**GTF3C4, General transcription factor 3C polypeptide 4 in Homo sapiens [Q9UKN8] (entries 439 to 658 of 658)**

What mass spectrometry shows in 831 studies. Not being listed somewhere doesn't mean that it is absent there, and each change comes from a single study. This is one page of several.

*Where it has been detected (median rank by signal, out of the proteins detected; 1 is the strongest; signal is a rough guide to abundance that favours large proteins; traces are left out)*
* CuFi-5 cells; rank 2600 of 3700 (1 study)
* colorectal cancer organoids; rank 3400 of 6300 (2 studies, 3200 to 3500)
* naive T cells; rank 3100 of 5400 (1 study)
* GP2d cells; rank 3300 of 6200 (1 study)
* pancreatic islets; rank 3500 of 6900 (1 study)
* EGI-1 cells; rank 3300 of 5800 (1 study)
* iPSC-derived dopaminergic neurons; rank 4000 of 8800 (1 study)
* HFFF-TERT fibroblasts (Homo sapiens with Human betaherpesvirus 5); rank 3600 of 7000 (2 studies, 2900 to 4300)
* choroid plexus organoids; rank 3400 of 6300 (1 study)
* CD4+ CAR-T cells; rank 3100 of 5100 (1 study)
* trophoblast stem cells; rank 3100 of 5200 (2 studies, 3000 to 3200)
* liver metastasis; rank 3600 of 7000 (1 study)
* BT40 cells; rank 2900 of 4600 (1 study)
* iPSC-derived myoblasts; rank 3300 of 5700 (1 study)
* skin; rank 3100 of 5000 (2 studies, 3000 to 3100)
* retinal pigment epithelium; rank 3700 of 7100 (1 study)
* cancer-associated fibroblasts; rank 3600 of 6700 (2 studies, 3200 to 3900)
* synovial membrane; rank 3600 of 7000 (1 study)
* kidney cortex; rank 3400 of 6200 (1 study)
* cholangiocytes; rank 3800 of 7500 (1 study)
* BeWo b30 cells; rank 2800 of 4000 (1 study)
* brain; rank 3400 of 5700 (2 studies, 3300 to 3500)
* HFF-1 cells; rank 3800 of 7200 (2 studies, 3700 to 3900)
* OKF6/TERT1 cells; rank 2900 of 4100 (1 study)
* liver sinusoidal endothelial cells; rank 3700 of 6800 (1 study)
* SK-MEL-2 cells; rank 3700 of 6600 (1 study)
* A375R cells; rank 3400 of 5600 (1 study)
* breast; rank 3700 of 6600 (2 studies, 3000 to 4300)
* HPNE cells; rank 3200 of 4900 (1 study)
* patient-derived tumoroids; rank 3700 of 6600 (1 study)
* colon organoids; rank 4000 of 7500 (1 study)
* iPSC-derived astrocytes; rank 3800 of 6800 (4 studies, 2400 to 4900)
* kidney endothelial cells; rank 4200 of 8500 (1 study)
* endothelial colony forming cells; rank 4200 of 8300 (1 study)
* granulosa cells; rank 3300 of 5200 (2 studies, 2900 to 3700)
* induced hepatocytes; rank 3600 of 5900 (1 study)
* MRC-5 cells (Homo sapiens with Simian adenovirus Y25 with Severe acute respiratory syndrome coronavirus 2); rank 3600 of 5900 (1 study)
* lung endothelial cells; rank 4300 of 8500 (1 study)
* transplanted colon organoids; rank 3200 of 4700 (1 study)
* LPS141 cells; rank 3800 of 6600 (1 study)
* hepatocytes; rank 3400 of 5200 (1 study)
* cardiac endothelial cells; rank 4400 of 8400 (1 study)
* liver endothelial cells; rank 4400 of 8400 (1 study)
* proximal tubular epithelial cells; rank 3900 of 6400 (1 study)
* luminal progenitor cells; rank 3700 of 5800 (1 study)
* MRC-5 cells; rank 3700 of 5900 (1 study)
* A549-ACE2 cells (Homo sapiens with Severe acute respiratory syndrome-related coronavirus); rank 3700 of 5700 (1 study)
* dermal fibroblasts; rank 4300 of 7500 (2 studies, 2700 to 5800)
* jejunal enteroids; rank 4100 of 6700 (1 study)
* blood outgrowth endothelial cells; rank 4600 of 8300 (1 study)
* iPSC-derived microglia; rank 4100 of 6700 (2 studies, 3800 to 4400)
* enteroids; rank 4000 of 6300 (1 study)
* 2-cell embryo; rank 3900 of 6100 (1 study)
* NCI-H2030 cells; rank 4000 of 6200 (1 study)
* iPSC-derived midbrain dopaminergic neurons; rank 4200 of 6800 (2 studies, 3800 to 4600)
* kidney; rank 4200 of 6400 (1 study)
* intestinal organoid monolayers (Homo sapiens with microbial community); rank 4200 of 6300 (1 study)
* BJ-5ta cells; rank 4200 of 6400 (1 study)
* metastatic pancreatic ductal adenocarcinoma tumor; rank 4400 of 7000 (1 study)
* exocrine pancreas parenchyma; rank 4100 of 5900 (1 study)
* VL-17A cells; rank 4200 of 6100 (1 study)
* germinal vesicle oocytes; rank 4200 of 6000 (1 study)
* articular chondrocytes; rank 4600 of 7200 (1 study)
* pancreatic tumor; rank 4900 of 8200 (2 studies, 4500 to 5300)
* prefrontal cortex; rank 5100 of 8500 (1 study)
* HFFF2 cells (Homo sapiens with Human betaherpesvirus 5); rank 4600 of 6800 (1 study)
* skin fibroblasts; rank 4900 of 7300 (2 studies, 3600 to 6100)
* valve interstitial cells; rank 5000 of 7600 (1 study)
* IMR-90 cells; rank 5000 of 7500 (1 study)

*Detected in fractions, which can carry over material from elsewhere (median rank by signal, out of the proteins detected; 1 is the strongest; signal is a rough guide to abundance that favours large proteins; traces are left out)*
* iPSC-derived motor neurons, synaptosomes; rank 190 of 3300 (1 study)
* HEK293 cells, chromatin; rank 430 of 4500 (1 study)
* fibroblasts, nucleus (Homo sapiens with Murine respirovirus); rank 700 of 6600 (1 study)
* HCT116 cells, nucleus; rank 510 of 3500 (2 studies, 310 to 710)
* fibroblasts, nucleus; rank 730 of 6600 (1 study)
* HEK293F cells, nucleus; rank 670 of 5100 (1 study)
* naive pluripotent stem cells, chromatin; rank 800 of 5600 (1 study)
* HEK293 cells, nucleoplasm; rank 690 of 4000 (1 study)
* Huh7 cells, nucleus; rank 740 of 4200 (1 study)
* RPE1 cells, chromatin; rank 920 of 4600 (1 study)
* BEAS-2B cells, nucleus; rank 820 of 3600 (1 study)
* KBM-7 cells, chromatin; rank 800 of 3200 (1 study)
* HAP1 cells, nucleus; rank 700 of 2400 (1 study)
* HEK293T cells, microsomes; rank 1300 of 6400 (1 study)
* kidney organoids, cellular fraction; rank 1200 of 4100 (1 study)
* glioblastoma cells, mitochondria-associated membranes; rank 2100 of 7500 (1 study)

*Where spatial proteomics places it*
* nucleus; NCI-H1568 cells, NCI-H1975 cells, NCI-H2009 cells, NCI-H727 cells, Flp-In 293 cells, HEK293 cells
* high-density nucleosol, including ribosome; MCF7 cells, NCI-H322 cells, U251 cells

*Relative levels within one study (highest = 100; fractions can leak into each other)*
* HCC2157 cells 100, HCC1599 cells 97, MDA-MB-453 cells 64, BT-549 cells 60, down to HCC1937 cells 47
* embryoid bodies 100, induced pluripotent stem cells 86, foreskin fibroblasts 40
* RKO cells 100, induced pluripotent stem cells 58, HT-29 cells 49
* embryonic stem cells 100, embryoid bodies 91, foreskin fibroblasts 55
* ML-2 cells 100, HL-60 cells 99, NB4 cells 76, U-937 cells 75, down to ME-1 cells 35
* A375 cells 100, SK-MEL-3 cells 86, G-361 cells 75, RPMI-7951 cells 63, down to SK-MEL-1 cells 48
* KYSE-270 cells 100, SU.86.86 cells 74, COR-L24 cells 58, TT cells 45
* induced pluripotent stem cells 100, iPSC-derived endothelial cells 25, HUVEC 23
* HCT116 cells 100, HEK293T cells 89, U2OS cells 87, RPE1 cells 50
* PH5CH hepatocytes 100, HuH-6 cells 94, Huh7 cells 90, HepG2 cells 85, down to SNU-387 cells 40
* Panc 10.05 cells 100, MIA PaCa-2 cells 99, SW1990 cells 84, HPAC cells 59, down to AsPC-1 cells 43
* PH5CH-LTm cells 100, PH5CM-LTb1 cells 88, PH5CH cells 60, Huh-6 cells 57, down to SNU-387 cells 24
* GIN8 cells 100, GIN31 cells 70, GIN28 cells 58, astrocytes 44
* NIH:OVCAR-3 cells 100, A2780 cells 72, IGROV1 cells 68, ES-2 cells 62, down to JHOC-5 cells 35
* MDA-MB-231 cells mitochondria 100, MCF-12F cells mitochondria 26, T47D cells mitochondria 9
* fractions of HEK293T cells: microsomes 100, whole 78, REEP5-positive ER membrane vesicles 54

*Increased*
* human A549 lung adenocarcinoma cells pre-treated with interferon alpha | RTCB knockout vs non-targeting control, both pre-treated with interferon alpha | 1.7x (n=4)
* surgically resected breast tissue from patients with triple-negative breast cancer | triple-negative breast tumor vs matched adjacent non-tumor tissue | 1.8x (n=9)
* colon tissue from colorectal cancer patients | colorectal cancer tumor vs adjacent normal tissue | 1.7x (n=45)
* crude chromatin fraction of human HEK293 cells | heat shock vs control | 3x (n=3)
* crude chromatin fraction of human HEK293 cells | heat shock followed by recovery vs control | 2.3x (n=3)
* human induced pluripotent stem cells 201B7 vs human dermal fibroblasts HDF1388 in culture | iPSC 201B7 vs parental dermal fibroblasts | 4.1x (n=3)
* liver tissue from patients with hepatocellular carcinoma | hepatocellular carcinoma tumor vs adjacent non-tumor tissue | 1.6x (n=124)
* early-stage non-small cell lung cancer tumours | large cell neuroendocrine carcinoma vs adenocarcinoma | 1.4x (n=10)
* 3D neural stem cell spheroids derived from human SBAD2 iPSCs by neural induction vs human SBAD2 induced pluripotent stem cells | day 21 neural stem cells vs day 0 iPSCs | 1.7x (n=5)
* human PaTu-8902 pancreatic cancer cells | 5 uM brequinar (7 days) vs DMSO | 1.3x (n=3)
* human PaTu-8988T pancreatic cancer cells | 5 uM brequinar (24 h) vs DMSO | 1.3x (n=3)
* 3D aggregates of human embryonic stem cell-derived cardiomyocytes (H9 line), 60 days old | sham-irradiated cultures at 7 days vs 1 day | 2.2x (n=5)
* in vitro stimulated primary human T cells | chronic vs acute stimulation at day 8 | 1.9x (n=3)

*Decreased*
* human 22Rv1 prostate cancer cells vs human RWPE-1 benign prostate epithelial cells | 22Rv1 prostate cancer cells vs benign RWPE-1 cells, both in MEM | 1.5x (n=3)
* human A549 lung adenocarcinoma cells | bleomycin (60 ug/mL, 72 h) vs DMSO control | 1.5x (n=5)
* human CHLA-10 Ewing sarcoma cells with doxycycline-inducible EWSR1-FLI1 shRNA | doxycycline-induced EWSR1-FLI1 knockdown vs untreated | 2.8x (n=3)
* 10-week cortical organoids differentiated from human induced pluripotent stem cells vs human induced pluripotent stem cells (UCLiOO017-A-1 line) | cortical organoids (IDMA medium) vs undifferentiated iPSCs | 6.1x (n=3)
* 10-week cortical organoids differentiated from human induced pluripotent stem cells vs human induced pluripotent stem cells (UCLiOO017-A-1 line) | cortical organoids (BrainPhys medium) vs undifferentiated iPSCs | 5.6x (n=3)
* human GSC456 glioblastoma stem cells | YRDC knockdown vs control knockdown, both in high threonine medium | 1.3x (n=4)
* human HL-60 clone 15 cells | sodium butyrate plus IL-5 (5 days) vs undifferentiated | 1.7x (n=4)
* human HT-1080 fibrosarcoma cells | miR-940 overexpression vs control pre-miR transfection | 1.9x (n=4)
* human HT-1080 cells | PSTK knockout vs wild type | 1.7x (n=5)
* human HT-1080 cells | PSTK knockout vs wild type, both treated with BSO | 2.5x (n=5)
* NP-40-insoluble fraction of human IMR90 lung fibroblasts | replicative senescent vs proliferative | 1.7x (n=4)
* NP-40-insoluble fraction of human IMR90 lung fibroblasts | replicative senescent vs proliferative, both ATP-supplemented | 1.7x (n=4)
* NP-40-soluble fraction of human IMR90 lung fibroblasts | replicative senescent vs proliferative | 1.6x (n=4)
* NP-40-soluble fraction of human IMR90 lung fibroblasts | replicative senescent vs proliferative, both ATP-supplemented | 1.6x (n=4)
* proliferative early-passage human IMR90 lung fibroblasts | Inflachromene (5 days) vs untreated | 1.8x (n=3)
* proliferative early-passage human IMR90 lung fibroblasts | DMAG-17 (3 days) vs untreated | 2.1x (n=3)
* human IMR90 lung fibroblasts | replicative senescence vs proliferative cells | 1.6x (n=4)
* induced hepatocytes differentiated from human iPSCs in culture vs human induced pluripotent stem cells | induced hepatocytes vs iPSCs, both control | 2.7x (n=5)
* human iPSC-derived NGN2-induced glial-free excitatory neurons (igNeurons) differentiated from iPSCs | 9 days of differentiation vs undifferentiated iPSCs | 2.5x (n=3)
* human iPSC-derived NGN2-induced glial-free excitatory neurons (igNeurons) differentiated from iPSCs | day 40 neurons vs undifferentiated iPSCs | 4.5x (n=3)
* human iPSC-derived cardiomyocytes | day 60 vs day 5 of maturation, wild type | 3.1x (n=3)
* human iPSC-derived endothelial cells vs human induced pluripotent stem cells | iPSC-derived endothelial cells (day 21) vs undifferentiated iPSCs | 3.9x (n=3)
* human induced pluripotent stem cells differentiated into keratinocytes in culture | day 17 of differentiation vs day 0 | 1.8x (n=5)
* human KOLF2.1J iPSCs differentiated into neurons in culture | day 21 of neuronal differentiation vs undifferentiated iPSCs | 1.5x (n=5)
* human KOLF2.1J iPSCs differentiated into neurons in culture | day 28 of neuronal differentiation vs undifferentiated iPSCs | 2.6x (n=5)
* human Ff-I01 iPSCs differentiated into hepatocyte-like cells in 2D culture | day 13 of differentiation vs day 0 iPSCs | 1.7x (n=3)
* human Ff-I01 iPSCs differentiated into hepatocyte-like cells in 2D culture | day 17 of differentiation vs day 0 iPSCs | 2.8x (n=2)
* human Ff-I01 iPSCs differentiated into hepatocyte-like cells in 2D culture | day 21 of differentiation vs day 0 iPSCs | 3.5x (n=3)
* human jejunal enteroids derived from adult stem cells | apical-out suspension culture vs Matrigel culture, both in differentiation medium for 6 days | 3.9x (n=4)
* fresh-frozen tumour tissue from patients with liver or bile duct cancers | hepatocellular carcinoma vs intrahepatic cholangiocarcinoma on normal liver | 6x (n=6)
* human LNCaP prostate cancer cells vs human RWPE-1 benign prostate epithelial cells | LNCaP prostate cancer cells vs benign RWPE-1 cells, both in MEM | 2.2x (n=3)
* human LNCaP cells grown in charcoal-stripped serum medium | 10 nM R1881 vs ethanol vehicle | 1.9x (n=3)
* human MDA-MB-231 breast cancer cells | palbociclib (7 days) vs DMSO, in serum-containing medium | 1.9x (n=2)
* human MDA-MB-231 breast cancer cells | palbociclib (7 days) vs DMSO, serum-free medium for the last 24 h | 1.7x (n=3)
* primary human myotubes differentiated in culture from skeletal muscle myoblasts in serum-free medium | IGF1 supplementation vs none, day 5 of differentiation | 3.2x (n=4)
* pancreatic cells differentiated in vitro from human embryonic stem cell line HUES8 | day 59 duct-like organoids vs day 13 pancreatic progenitors | 1.4x (n=3)
* human PC3 prostate cancer cells vs human RWPE-1 benign prostate epithelial cells | PC3 prostate cancer cells vs benign RWPE-1 cells, both in MEM | 2.4x (n=3)
* human ReNcell neural stem cells differentiated into neurons | day 8 vs day 0 of neuronal induction, 2D culture | 1.4x (n=2)
* human ReNcell neural stem cells differentiated into neurons | day 18 vs day 0 of neuronal induction, 2D culture | 1.5x (n=2)
* human SH-SY5Y neuroblastoma cells | differentiation for 10 days vs undifferentiated, wild type | 1.5x (n=3)
* tissue-engineered human veins | reconditioning with whole blood vs decellularized | 1.4x (n=15)
* human WI-38 fibroblast cells | aging vs control | 2.6x

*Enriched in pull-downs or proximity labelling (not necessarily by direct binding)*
* anti-FLAG pull-downs from human 293GP cells | FLAG-RSK3 pull-down vs empty FLAG vector pull-down | quantified only in FLAG-RSK3 (n=3)
* RIME pull-downs from human 42D enzalutamide-resistant prostate cancer cells | ARNTL pull-down vs IgG, enzalutamide-resistant 42D cells | 2.9x (n=4)
* anti-His pull-downs from human A549 lung carcinoma cells transfected with GFP-His-tagged constructs | NCAP-GFP-His pull-down vs GFP-His alone, both after 100 µM arsenite for 1 h | 3.1x (n=3)
* anti-EZH2 pull-downs from human DIPG007 diffuse midline glioma cells vs anti-IgG control pull-downs from human DIPG007 diffuse midline glioma cells | EZH2 pull-down vs IgG control | quantified only in EZH2 IP (n=3)
* streptavidin BioID pull-downs from human HEK293 T-REx Flp-In cells | BirA*-FTO pull-down vs NLS-BirA* | 3.8x (n=4)
* streptavidin BioID pull-downs from human HEK293 T-REx Flp-In cells | BirA*-CAPAM pull-down vs BirA* alone | 3.5x (n=3)
* streptavidin BioID pull-downs from human HEK293 T-REx Flp-In cells | BirA*-METTL3 (N-terminal) pull-down vs BirA* alone | 2.2x (n=4)
* streptavidin BioID pull-downs from human HEK293 T-REx Flp-In cells | BirA*-METTL3 (N-terminal) pull-down vs NLS-BirA* | 2.1x (n=4)
* anti-HA pull-downs from formaldehyde-crosslinked human HAP1 cells | SRBD1-HA pull-down vs parental cells without HA tag | 2.9x (n=4)
* anti-HA pull-downs from human HEK293 cells | wild-type HA-N-MYC pull-down vs control pull-down | 2.3x (n=2)
* streptavidin pull-downs from human HEK293 cells | EHMT2-BirA*Flag pull-down vs BirA*Flag alone | 5.8x (n=3)
* streptavidin pull-downs from human HEK293 cells | BirA*Flag-tLT330 pull-down vs BirA*Flag alone | 2.5x (n=3)
* anti-GFP chromatin pull-downs from human HEK293T cells with doxycycline-induced GFP-tagged protein | ZBTB11-GFP pull-down vs GFP alone | quantified only in ZBTB11-GFP (n=2)
* anti-GFP chromatin pull-downs from human HEK293T cells with doxycycline-induced GFP-tagged protein | ZBTB7A-GFP pull-down vs GFP alone | quantified only in ZBTB7A-GFP (n=2)
* streptavidin pull-downs of biotinylated proteins from human HEK293T cells expressing miniTurbo fusions | MAFG miniTurbo pull-down (DMSO) vs NLS-miniTurbo control | 7.8x (n=2)
* streptavidin pull-downs of biotinylated proteins from human HEK293T cells expressing miniTurbo fusions | ZNF746 miniTurbo pull-down (DMSO) vs NLS-miniTurbo control | quantified only in ZNF746 DMSO (n=3)
* anti-EGFP pull-downs from human HEK293T cells | EGFP-SEPT6 with RID-CA pull-down vs empty vector control | 2.2x (n=3)
* anti-FLAG pull-downs from human HEK293T cells | FLAG-SpCas9 wild type pull-down vs FLAG empty vector | quantified only in Cas9 WT (n=3)
* anti-FLAG pull-downs from human HEK293T cells | FLAG-SpCas9 EAAE mutant pull-down vs FLAG empty vector | quantified only in Cas9 EAAE (n=2)
* ChIP pull-downs of crosslinked chromatin from human Jurkat cells | MYB ChIP vs IgG ChIP, both DMSO-treated | 2.5x (n=4)
* ChIP pull-downs of crosslinked chromatin from human Jurkat cells | MYB ChIP vs IgG ChIP, both dTAG-treated | 2.3x (n=4)
* RIME pull-downs from human LNCaP prostate cancer cells | ARNTL pull-down vs IgG, cells treated with enzalutamide for 48 h | 2.2x (n=4)
* BAR pull-downs from human MCF7 cells | ERα BAR vs no-primary-antibody control | 7.6x (n=3)
* RIME pull-downs from human MCF-7 cells | TRIM24 pull-down vs IgG | 6.6x (n=4)
* streptavidin pull-downs of biotinylated proteins from human RKO cells expressing TurboID-TRIM52 vs streptavidin pull-downs of biotinylated proteins from human RKO cells expressing TurboID-EGFP | TurboID-TRIM52 pull-down vs TurboID-EGFP pull-down, both untreated | 2.1x (n=3)
* anti-HA pull-downs from human SK-N-BE2 neuroblastoma cells expressing HA-tagged proteins | HA-NPHP4 wild-type pull-down vs HA-GFP alone | quantified only in NPHP4 WT (n=4)
* anti-HA pull-downs from human SK-N-BE2 neuroblastoma cells expressing HA-tagged proteins | HA-NPHP4 S862N pull-down vs HA-GFP alone | quantified only in NPHP4 S862N (n=4)
* streptavidin pull-downs from human U2OS cell lines stably expressing TurboID constructs | TurboID-PML wild type vs TurboID alone | quantified only in PML WT (n=3)
* streptavidin pull-downs from human U2OS Flp-In T-REx cells expressing TurboID fusions, induced with tetracycline for 24 h | TurboID-TAp53β pull-down vs TurboID alone | 26x (n=3)
* streptavidin pull-downs from human U2OS Flp-In T-REx cells expressing TurboID fusions, induced with tetracycline for 24 h | TurboID-TAp53γ pull-down vs TurboID alone | 5.8x (n=3)
* streptavidin pull-downs from human U2OS Flp-In T-REx cells expressing TurboID fusions, induced with tetracycline for 24 h | TurboID-Δ133p53α pull-down vs TurboID alone | 12x (n=3)
* streptavidin pull-downs from human U2OS Flp-In T-REx cells expressing TurboID fusions, induced with tetracycline for 24 h | TurboID-Δ133p53β pull-down vs TurboID alone | 6.5x (n=3)
* streptavidin pull-downs from human U2OS Flp-In T-REx cells expressing TurboID fusions, induced with tetracycline for 24 h | TurboID-Δ40p53α pull-down vs TurboID alone | 28x (n=3)
* RIME chromatin pull-downs from human VCaP cells | SUMO2/3 pull-down vs IgG control pull-down, vehicle-treated | 37x (n=3)
* RIME chromatin pull-downs from human VCaP cells | AR pull-down vs normal rabbit serum control pull-down, both with DHT for 2 h | quantified only in AR DMSO DHT (n=3)

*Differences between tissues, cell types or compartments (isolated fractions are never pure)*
* Homo sapiens | blood outgrowth endothelial cells vs umbilical vein endothelial cells, both untreated | 1.7x lower (n=3)
* Homo sapiens CD4+ T cells | nucleus vs cytosol, resting cells | 3.3x higher (n=3)
* Homo sapiens cultured cells | nucleus vs cytoplasm in mock-infected cells | 5x higher (n=4)
* Homo sapiens | embryonic stem cells vs foreskin fibroblasts | quantified only in hESCs (n=3)
* Homo sapiens | fibroblasts vs iPSCs | 2.2x lower (n=3)
* Homo sapiens | foreskin fibroblasts vs H9 embryonic stem cells | 1.5x lower (n=3)
* Homo sapiens | foreskin fibroblasts vs HS980 embryonic stem cells | 1.8x lower (n=3)
* Homo sapiens foreskin fibroblasts | nuclear vs cytoplasmic fraction, mock-infected | 6.2x higher (n=3)
* Homo sapiens HEK293F cells | nuclear fraction vs cytoplasmic fraction | 11x higher (n=4)
* Homo sapiens | HUVECs vs iPSCs | 3.9x lower (n=3)
* Homo sapiens iPSC-derived cortical neurons | neurites vs somata, wild-type ZNF804A | 2.7x lower (n=5)
* Homo sapiens | KURAMOCHI vs NIHOVCAR3 cells | 1.8x lower (n=6)
* sorted cells of the IDH1-mutant astrocytoma-derived line LGG275 after growth factor withdrawal | CD44-negative GLAST-negative oligodendrocyte-like cells vs CD44-positive GLAST-positive astrocyte-like cells | 1.9x higher (n=3)
* human neural stem cells | nucleus vs cytosol | 1.5x higher (n=4)
* Homo sapiens | RKO cells vs iPSCs | 1.7x higher (n=3)

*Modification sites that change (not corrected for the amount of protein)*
* S19 phosphorylation (Q9UKN8): human retinal pigment epithelial cells | USP7 inhibitor (4 h) vs untreated | 1.7x higher (n=2)
* S19 phosphorylation (Q9UKN8): human retinal pigment epithelial cells | okadaic acid vs untreated | 1.4x higher (n=3)
* S19 phosphorylation (Q9UKN8): human RPE-1 retinal pigment epithelial cells | kinase-dead DYRK1A(K188R)-SFB vs wild-type DYRK1A-SFB overexpression | 1.5x higher (n=4)
* S604 phosphorylation (Q9UKN8): human PANC-1 pancreatic carcinoma cells | vvDD-IL2 vaccinia virus infection vs mock | 2.1x lower (n=4)
* S604 phosphorylation (Q9UKN8): human pluripotent stem cells differentiating into cerebral organoids | 8 days vs 0 min of differentiation | 1.6x lower (n=4)
* S611 phosphorylation (Q9UKN8): human ACHN kidney cancer cells with RICTOR shRNA vs human ACHN kidney cancer cells with scrambled shRNA | RICTOR shRNA vs scrambled shRNA, both not irradiated | 9.7x higher (n=4)
* S611 phosphorylation (Q9UKN8): human retinal pigment epithelial cells | USP7 inhibitor (4 h) vs untreated | 1.5x lower (n=2)
* S611 phosphorylation (Q9UKN8): human retinal pigment epithelial cells | okadaic acid vs untreated | 1.4x lower (n=3)
* S611 phosphorylation (Q9UKN8): human pluripotent stem cells differentiating into cerebral organoids | 4 days vs 0 min of differentiation | 1.4x higher (n=4)
* S611 phosphorylation (Q9UKN8): human pluripotent stem cells differentiating into cerebral organoids | 8 days vs 0 min of differentiation | 1.3x higher (n=4)
* S611 phosphorylation (Q9UKN8): human U251 glioblastoma cells | 10 µM ALGERNON (72 h) vs untreated | 1.9x lower (n=4)
* T600 phosphorylation (Q9UKN8): human pluripotent stem cells differentiating into cerebral organoids | 8 days vs 0 min of differentiation | 2.1x lower (n=4)